DNAJC13, DnaJ heat shock protein family (Hsp40) member C13, Bos taurus

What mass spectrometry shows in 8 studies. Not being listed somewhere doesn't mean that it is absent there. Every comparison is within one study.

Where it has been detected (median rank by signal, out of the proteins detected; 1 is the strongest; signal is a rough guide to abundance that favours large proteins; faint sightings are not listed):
* embryo	#130 of 1700 (1 study)
* 8-12 cell embryo	#140 of 1600 (1 study)
* kidney	#290 of 5200 (1 study)
* 4-6 cell embryo	#160 of 1600 (1 study)
* oocytes	#230 of 840 (1 study)
* blastocyst	#400 of 2000 (1 study)
* arcuate nucleus	#1000 of 4300 (1 study)
* granulosa cells	#1300 of 4100 (1 study)
* anterior pituitary	#1900 of 3800 (1 study)
* myoblasts	#2600 of 4800 (1 study)